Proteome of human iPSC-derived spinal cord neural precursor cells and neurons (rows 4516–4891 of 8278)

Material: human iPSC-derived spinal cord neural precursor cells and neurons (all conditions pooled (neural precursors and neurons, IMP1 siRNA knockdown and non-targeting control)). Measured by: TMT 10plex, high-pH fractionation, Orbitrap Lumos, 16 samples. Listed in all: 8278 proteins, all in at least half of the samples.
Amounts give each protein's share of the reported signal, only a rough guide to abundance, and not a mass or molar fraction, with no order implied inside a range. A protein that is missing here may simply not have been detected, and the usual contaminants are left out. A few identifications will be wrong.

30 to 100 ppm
symbol	protein
AAMP	Angio-associated migratory cell protein
AAR2	Protein AAR2 homolog
ABCD1	ATP-binding cassette sub-family D member 1
ABHD6	Monoacylglycerol lipase ABHD6
ABI1	Abl interactor 1
ABL2	Tyrosine-protein kinase ABL2
ACAD11	Acyl-CoA dehydrogenase family member 11
ACBD6	Acyl-CoA-binding domain-containing protein 6
ACTBL2	Beta-actin-like protein 2
ACTR6	Actin-related protein 6
ACTR8	Actin-related protein 8
AGO3	Protein argonaute-3
AKAP1	A-kinase anchor protein 1, mitochondrial
ALDH1A1	Aldehyde dehydrogenase 1A1
ANKRD11	Ankyrin repeat domain-containing protein 11
ANXA4	Annexin A4
ARB2A	Cotranscriptional regulator ARB2A
ARL15	ADP-ribosylation factor-like protein 15
ARL6IP4	ADP-ribosylation factor-like protein 6-interacting protein 4
ARL8A	ADP-ribosylation factor-like protein 8A
ARL8B	ADP-ribosylation factor-like protein 8B
ARPP19	cAMP-regulated phosphoprotein 19
ARRB1	Beta-arrestin-1
ARRB2	Beta-arrestin-2
ASIC4	Acid-sensing ion channel 4
ASL	Argininosuccinate lyase
ATAD2	ATPase family AAA domain-containing protein 2
ATG5	Autophagy protein 5
ATG9A	Autophagy-related protein 9A
ATOX1	Copper transport protein ATOX1
ATP2B2	Plasma membrane calcium-transporting ATPase 2
ATPAF2	ATP synthase mitochondrial F1 complex assembly factor 2
BCAS3	BCAS3 microtubule associated cell migration factor
BCL10	B-cell lymphoma/leukemia 10
BCL9L	B-cell CLL/lymphoma 9-like protein
BCLAF3	BCLAF1 and THRAP3 family member 3
BEND3	BEN domain-containing protein 3
BLOC1S1	Biogenesis of lysosome-related organelles complex 1 subunit 1
BORCS6	BLOC-1-related complex subunit 6
BRAF	Serine/threonine-protein kinase B-raf
BSCL2	Seipin
BTBD8	BTB/POZ domain-containing protein 8
C1orf52	UPF0690 protein C1orf52
CACNA1H	Voltage-dependent T-type calcium channel subunit alpha-1H
CAMK2A	Calcium/calmodulin-dependent protein kinase type II subunit alpha
CAMK2B	Calcium/calmodulin-dependent protein kinase type II subunit beta
CBX2	Chromobox protein homolog 2
CCDC134	Coiled-coil domain-containing protein 134
CCDC137	Coiled-coil domain-containing protein 137
CCDC43	Coiled-coil domain-containing protein 43
CCDC86	Coiled-coil domain-containing protein 86
CD9	CD9 antigen
CD99L2	CD99 antigen-like protein 2
CDIPT	CDP-diacylglycerol--inositol 3-phosphatidyltransferase
CDK17	Cyclin-dependent kinase 17
CENPB	Major centromere autoantigen B
CEP128	Centrosomal protein of 128 kDa
CEP170B	Centrosomal protein of 170 kDa protein B
CEP43	Centrosomal protein 43
CETN3	Centrin-3
CFAP298	Cilia- and flagella-associated protein 298
CFAP36	Cilia- and flagella-associated protein 36
CHML	Rab proteins geranylgeranyltransferase component A 2
CHMP2B	Charged multivesicular body protein 2b
CIR1	Corepressor interacting with RBPJ 1
CMSS1	Protein CMSS1
CMTM3	CKLF-like MARVEL transmembrane domain-containing protein 3
CNOT7	CCR4-NOT transcription complex subunit 7
COA5	Cytochrome c oxidase assembly factor 5
COMMD7	COMM domain-containing protein 7
COMMD9	COMM domain-containing protein 9
COQ7	NADPH-dependent 3-demethoxyubiquinone 3-hydroxylase, mitochondrial
CPT1C	Palmitoyl thioesterase CPT1C
CRTC1	CREB-regulated transcription coactivator 1
CSNK1E	Casein kinase I isoform epsilon
CUX1	Homeobox protein cut-like 1
CWC25	Pre-mRNA-splicing factor CWC25 homolog
CYP2U1	Cytochrome P450 2U1
CYTH2	Cytohesin-2
DAXX	Death domain-associated protein 6
DCAF8	DDB1- and CUL4-associated factor 8
DCBLD2	Discoidin, CUB and LCCL domain-containing protein 2
DDT	D-dopachrome decarboxylase
DDX56	Probable ATP-dependent RNA helicase DDX56
DERL1	Derlin-1
DES	Desmin
DGKZ	Diacylglycerol kinase zeta
DGUOK	Deoxyguanosine kinase, mitochondrial
DHFR	Dihydrofolate reductase
DHRS13	Dehydrogenase/reductase SDR family member 13
DIP2A	Disco-interacting protein 2 homolog A
DMXL1	DmX-like protein 1
DNAJB4	DnaJ homolog subfamily B member 4
DNALI1	Axonemal dynein light intermediate polypeptide 1
DNTTIP1	Deoxynucleotidyltransferase terminal-interacting protein 1
DPAGT1	UDP-N-acetylglucosamine--dolichyl-phosphate N-acetylglucosaminephosphotransferase
DPF3	Zinc finger protein DPF3
DPP6	A-type potassium channel modulatory protein DPP6
DPY30	Protein dpy-30 homolog
DR1	Protein Dr1
DSG2	Desmoglein-2
DUS2	tRNA-dihydrouridine(20) synthase [NAD(P)+]-like
DVL2	Segment polarity protein dishevelled homolog DVL-2
DVL3	Segment polarity protein dishevelled homolog DVL-3
EIF1	Eukaryotic translation initiation factor 1
ENOSF1	Mitochondrial enolase superfamily member 1
EPDR1	Mammalian ependymin-related protein 1
EPHA7	Ephrin type-A receptor 7
EPS8	Epidermal growth factor receptor kinase substrate 8
ERGIC2	Endoplasmic reticulum-Golgi intermediate compartment protein 2
ERI1	3'-5' exoribonuclease 1
ETNK1	Ethanolamine kinase 1
EXOSC1	Exosome complex component CSL4
EXOSC4	Exosome complex component RRP41
FAM162A	Protein FAM162A
FAM234A	Protein FAM234A
FARS2	Phenylalanine--tRNA ligase, mitochondrial
FASTKD2	FAST kinase domain-containing protein 2, mitochondrial
FASTKD5	FAST kinase domain-containing protein 5, mitochondrial
FBXO7	F-box only protein 7
FOXK2	Forkhead box protein K2
FRS2	Fibroblast growth factor receptor substrate 2
G6PC3	Glucose-6-phosphatase 3
GAN	Gigaxonin
GATD1	Glutamine amidotransferase-like class 1 domain-containing protein 1
GCA	Grancalcin
GCC1	GRIP and coiled-coil domain-containing protein 1
GCFC2	Intron Large complex component GCFC2
GDE1	Glycerophosphodiester phosphodiesterase 1
GFOD2	Glucose-fructose oxidoreductase domain-containing protein 2
GGCX	Vitamin K-dependent gamma-carboxylase
GIGYF1	GRB10-interacting GYF protein 1
GLA	Alpha-galactosidase A
GNB5	Guanine nucleotide-binding protein subunit beta-5
GNG3	Guanine nucleotide-binding protein G(I)/G(S)/G(O) subunit gamma-3
GNG5	Guanine nucleotide-binding protein G(I)/G(S)/G(O) subunit gamma-5
GPATCH1	G patch domain-containing protein 1
GRIK3	Glutamate receptor ionotropic, kainate 3
H2AC21	Histone H2A type 2-B
H2AC25	Histone H2A type 3
HGH1	Protein HGH1 homolog
HIKESHI	Protein Hikeshi
HOMER1	Homer protein homolog 1
HSD17B7	3-keto-steroid reductase/17-beta-hydroxysteroid dehydrogenase 7
HYPK	Huntingtin-interacting protein K
ILDR2	Immunoglobulin-like domain-containing receptor 2
INIP	SOSS complex subunit C
IP6K1	Inositol hexakisphosphate kinase 1
IPO8	Importin-8
ISOC2	Isochorismatase domain-containing protein 2
ITGA1	Integrin alpha-1
IVNS1ABP	Influenza virus NS1A-binding protein
JMJD6	Bifunctional arginine demethylase and lysyl-hydroxylase JMJD6
KBTBD6	Kelch repeat and BTB domain-containing protein 6
KHNYN	Protein KHNYN
KIAA1671	Uncharacterized protein KIAA1671
KIF4A	Chromosome-associated kinesin KIF4A
LAMP5	Lysosome-associated membrane glycoprotein 5
LAMTOR3	Ragulator complex protein LAMTOR3
LARP4	La-related protein 4
LBH	Protein LBH
LGALSL	Galectin-related protein
LIG4	DNA ligase 4
LIMD2	LIM domain-containing protein 2
LIN28B	Protein lin-28 homolog B
LINGO1	Leucine-rich repeat and immunoglobulin-like domain-containing nogo receptor-interacting protein 1
LPCAT3	Lysophospholipid acyltransferase 5
LPGAT1	Acyl-CoA:lysophosphatidylglycerol acyltransferase 1
LRCH3	DISP complex protein LRCH3
LRIF1	Ligand-dependent nuclear receptor-interacting factor 1
LSM8	U6 snRNA-associated Sm-like protein LSm8
LUZP1	Leucine zipper protein 1
MAK16	Protein MAK16 homolog
MAN1A2	Mannosyl-oligosaccharide 1,2-alpha-mannosidase IB
MANEAL	Glycoprotein endo-alpha-1,2-mannosidase-like protein
MAPK8IP1	C-Jun-amino-terminal kinase-interacting protein 1
MBD2	Methyl-CpG-binding domain protein 2
MECR	Enoyl-[acyl-carrier-protein] reductase, mitochondrial
MED15	Mediator of RNA polymerase II transcription subunit 15
MED28	Mediator of RNA polymerase II transcription subunit 28
MED29	Mediator of RNA polymerase II transcription subunit 29
MED30	Mediator of RNA polymerase II transcription subunit 30
MEGF10	Multiple epidermal growth factor-like domains protein 10
MFSD10	Major facilitator superfamily domain-containing protein 10
MGRN1	E3 ubiquitin-protein ligase MGRN1
MLLT1	Protein ENL
MMGT1	ER membrane protein complex subunit 5
MOV10	Helicase MOV-10
MPZL1	Myelin protein zero-like protein 1
MROH1	Maestro heat-like repeat-containing protein family member 1
MRPL40	Large ribosomal subunit protein mL40
MRPL43	Large ribosomal subunit protein mL43
MRPS18B	Small ribosomal subunit protein mS40
MSANTD2	Myb/SANT-like DNA-binding domain-containing protein 2
MSL3	MSL complex subunit 3
MTARC1	Mitochondrial amidoxime-reducing component 1
MTMR12	Myotubularin-related protein 12
MTMR14	Phosphatidylinositol-3,5-bisphosphate 3-phosphatase MTMR14
MTRES1	Mitochondrial transcription rescue factor 1
MVB12B	Multivesicular body subunit 12B
MYO5C	Unconventional myosin-Vc
NCKIPSD	NCK-interacting protein with SH3 domain
NDUFA11	NADH dehydrogenase [ubiquinone] 1 alpha subcomplex subunit 11
NDUFB4	NADH dehydrogenase [ubiquinone] 1 beta subcomplex subunit 4
NDUFV3	NADH dehydrogenase [ubiquinone] flavoprotein 3, mitochondrial
NECAP2	Adaptin ear-binding coat-associated protein 2
NECTIN3	Nectin-3
NELL1	Protein kinase C-binding protein NELL1
NFRKB	Nuclear factor related to kappa-B-binding protein
NFU1	NFU1 iron-sulfur cluster scaffold homolog, mitochondrial
NFX1	Transcriptional repressor NF-X1
NGFR	Tumor necrosis factor receptor superfamily member 16
NOL7	U3 small nucleolar RNA-associated protein NOL7
NOP53	Ribosome biogenesis protein NOP53
NPTXR	Neuronal pentraxin receptor
NRAS	GTPase NRas
NRF1	Nuclear respiratory factor 1
NRM	Nurim
NSA2	Ribosome biogenesis protein NSA2 homolog
NSD1	Histone-lysine N-methyltransferase, H3 lysine-36 specific
NSL1	Kinetochore-associated protein NSL1 homolog
NT5C3B	7-methylguanosine phosphate-specific 5'-nucleotidase
NTPCR	Cancer-related nucleoside-triphosphatase
NUDT1	Oxidized purine nucleoside triphosphate hydrolase
NUMB	Protein numb homolog
NUP42	Nucleoporin NUP42
OBI1	ORC ubiquitin ligase 1
PAG1	Phosphoprotein associated with glycosphingolipid-enriched microdomains 1
PARL	Presenilin-associated rhomboid-like protein, mitochondrial
PAWR	PRKC apoptosis WT1 regulator protein
PAXIP1	PAX-interacting protein 1
PCBD1	Pterin-4-alpha-carbinolamine dehydratase
PCDHGB4	Protocadherin gamma-B4
PCYT1B	Choline-phosphate cytidylyltransferase B
PDLIM4	PDZ and LIM domain protein 4
PDP1	[Pyruvate dehydrogenase [acetyl-transferring]]-phosphatase 1, mitochondrial
PEX1	Peroxisomal ATPase PEX1
PHRF1	PHD and RING finger domain-containing protein 1
PHYH	Phytanoyl-CoA dioxygenase, peroxisomal
PJA2	E3 ubiquitin-protein ligase Praja-2
POGK	Pogo transposable element with KRAB domain
POLA1	DNA polymerase alpha catalytic subunit
POLD2	DNA polymerase delta subunit 2
POLR2I	DNA-directed RNA polymerase II subunit RPB9
POLR2J	DNA-directed RNA polymerase II subunit RPB11-a
POLR3C	DNA-directed RNA polymerase III subunit RPC3
POLRMT	DNA-directed RNA polymerase, mitochondrial
PPP1R12B	Protein phosphatase 1 regulatory subunit 12B
PPP2CB	Serine/threonine-protein phosphatase 2A catalytic subunit beta isoform
PRKD2	Serine/threonine-protein kinase D2
PRKRIP1	PRKR-interacting protein 1
PRMT2	Protein arginine N-methyltransferase 2
PRMT3	Protein arginine N-methyltransferase 3
PRTFDC1	Phosphoribosyltransferase domain-containing protein 1
PSEN1	Presenilin-1
PSMG1	Proteasome assembly chaperone 1
PTPRG	Receptor-type tyrosine-protein phosphatase gamma
Q6ZSR9	Uncharacterized protein FLJ45252
R3HCC1	R3H and coiled-coil domain-containing protein 1
RAB4B	Ras-related protein Rab-4B
RAD54L2	Helicase ARIP4
RBBP9	Serine hydrolase RBBP9
RBFOX2	RNA binding protein fox-1 homolog 2
RBM7	RNA-binding protein 7
RCHY1	RING finger and CHY zinc finger domain-containing protein 1
RDH13	Retinol dehydrogenase 13
REEP1	Receptor expression-enhancing protein 1
RETREG2	Reticulophagy regulator 2
REXO2	Oligoribonuclease, mitochondrial
RFX5	DNA-binding protein RFX5
RGL2	Ral guanine nucleotide dissociation stimulator-like 2
RNF114	E3 ubiquitin-protein ligase RNF114
ROGDI	Protein rogdi homolog
RPP38	Ribonuclease P protein subunit p38
RRAGA	Ras-related GTP-binding protein A
RRM2B	Ribonucleoside-diphosphate reductase subunit M2 B
RRP15	RRP15-like protein
RWDD1	RWD domain-containing protein 1
SAP30	Histone deacetylase complex subunit SAP30
SCAMP5	Secretory carrier-associated membrane protein 5
SCAP	Sterol regulatory element-binding protein cleavage-activating protein
SCLY	Selenocysteine lyase
SDE2	Splicing regulator SDE2
SDSL	Serine dehydratase-like
SEC11C	Signal peptidase complex catalytic subunit SEC11C
SELENON	Selenoprotein N
SEMA4B	Semaphorin-4B
SEMA5B	Semaphorin-5B
SERPINE2	Glia-derived nexin
SERPINI1	Neuroserpin
SETD1A	Histone-lysine N-methyltransferase SETD1A
SFXN5	Sideroflexin-5
SH3BGRL2	SH3 domain-binding glutamic acid-rich-like protein 2
SH3GL2	Endophilin-A1
SIK3	Serine/threonine-protein kinase SIK3
SLC12A9	Solute carrier family 12 member 9
SLC23A2	Solute carrier family 23 member 2
SLC32A1	Vesicular inhibitory amino acid transporter
SLC9A6	Sodium/hydrogen exchanger 6
SNCA	Alpha-synuclein
SNRPE	Small nuclear ribonucleoprotein E
SNTB1	Beta-1-syntrophin
SNX8	Sorting nexin-8
SORCS3	VPS10 domain-containing receptor SorCS3
SOX11	Transcription factor SOX-11
SP3	Transcription factor Sp3
SPIRE1	Protein spire homolog 1
SPRYD4	SPRY domain-containing protein 4
SRFBP1	Serum response factor-binding protein 1
SRP19	Signal recognition particle 19 kDa protein
SRSF2	Serine/arginine-rich splicing factor 2
SSU72	RNA polymerase II subunit A C-terminal domain phosphatase SSU72
ST7	Suppressor of tumorigenicity 7 protein
STIM1	Stromal interaction molecule 1
STK24	Serine/threonine-protein kinase 24
STK38L	Serine/threonine-protein kinase 38-like
STX1A	Syntaxin-1A
SUCO	SUN domain-containing ossification factor
SYN3	Synapsin-3
TCEAL5	Transcription elongation factor A protein-like 5
TDG	G/T mismatch-specific thymine DNA glycosylase
TDRD3	Tudor domain-containing protein 3
TECPR2	Tectonin beta-propeller repeat-containing protein 2
THEM6	Protein THEM6
THG1L	Probable tRNA(His) guanylyltransferase
TMED1	Transmembrane emp24 domain-containing protein 1
TMED8	Protein TMED8
TMEM11	Transmembrane protein 11, mitochondrial
TMEM132B	Transmembrane protein 132B
TMEM132E	Transmembrane protein 132E
TMEM163	Transmembrane protein 163
TMEM230	Transmembrane protein 230
TMEM65	Transmembrane protein 65
TMOD1	Tropomodulin-1
TOE1	Target of EGR1 protein 1
TOMM20	Mitochondrial import receptor subunit TOM20 homolog
TPST1	Protein-tyrosine sulfotransferase 1
TRIM26	Tripartite motif-containing protein 26
TRIM32	E3 ubiquitin-protein ligase TRIM32
TRMT112	Multifunctional methyltransferase subunit TRM112-like protein
TRMT1L	tRNA (guanine(27)-N(2))-dimethyltransferase
TTC27	Tetratricopeptide repeat protein 27
TTC3	E3 ubiquitin-protein ligase TTC3
TUBGCP4	Gamma-tubulin complex component 4
TXNIP	Thioredoxin-interacting protein
UBAP2	Ubiquitin-associated protein 2
UBE2E3	Ubiquitin-conjugating enzyme E2 E3
UBE2G1	Ubiquitin-conjugating enzyme E2 G1
UIMC1	BRCA1-A complex subunit RAP80
UQCC1	Ubiquinol-cytochrome c reductase complex assembly factor 1
USF1	Upstream stimulatory factor 1
USP42	Ubiquitin carboxyl-terminal hydrolase 42
VAMP2	Vesicle-associated membrane protein 2
VAMP7	Vesicle-associated membrane protein 7
WARS2	Tryptophan--tRNA ligase, mitochondrial
WBP4	WW domain-binding protein 4
WDHD1	WD repeat and HMG-box DNA-binding protein 1
WDR13	WD repeat-containing protein 13
WDR54	WD repeat-containing protein 54
WNT5A	Protein Wnt-5a
WWOX	WW domain-containing oxidoreductase
XKR7	XK-related protein 7
XPNPEP3	Xaa-Pro aminopeptidase 3
YBX3	Y-box-binding protein 3
YIPF3	Protein YIPF3
YJU2	Splicing factor YJU2
YTHDF1	YTH domain-containing family protein 1
ZBTB10	Zinc finger and BTB domain-containing protein 10
ZFC3H1	Zinc finger C3H1 domain-containing protein
ZFTA	Zinc finger translocation-associated protein
ZNF143	Zinc finger protein 143
ZNF219	Zinc finger protein 219
ZNF423	Zinc finger protein 423
ZNF574	Zinc finger protein 574
ZNF629	Zinc finger protein 629
ZZZ3	ZZ-type zinc finger-containing protein 3